== Oryza sativa Os04g0464500, Os04g0464500 protein ==

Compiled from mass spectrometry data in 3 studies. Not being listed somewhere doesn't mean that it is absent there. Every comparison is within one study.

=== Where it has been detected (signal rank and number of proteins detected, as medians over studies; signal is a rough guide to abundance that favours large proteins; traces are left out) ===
leaf — rank 2500 of 7800 (3 studies, 1200 to 4400)
seed — rank 3600 of 6000 (1 study)

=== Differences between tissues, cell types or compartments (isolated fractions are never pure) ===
Oryza sativa | seed vs leaf | 2x lower (n=3)